nbp35 Cytosolic Fe-S cluster assembly factor nbp35, Schizosaccharomyces pombe

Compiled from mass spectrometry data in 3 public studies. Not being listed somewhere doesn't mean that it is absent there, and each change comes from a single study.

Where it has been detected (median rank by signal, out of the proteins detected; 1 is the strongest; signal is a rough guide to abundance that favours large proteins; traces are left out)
cultured cells | no. 1600 of 3000 (2 studies, 1300 to 1800)

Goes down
phosphate-free medium for 8 h vs before starvation — Schizosaccharomyces pombe whole-cell lysates — 1.6-fold
phosphate-free medium for 12 h vs before starvation — Schizosaccharomyces pombe whole-cell lysates — 1.8-fold
phosphate-free medium for 24 h vs before starvation — Schizosaccharomyces pombe whole-cell lysates — 2.8-fold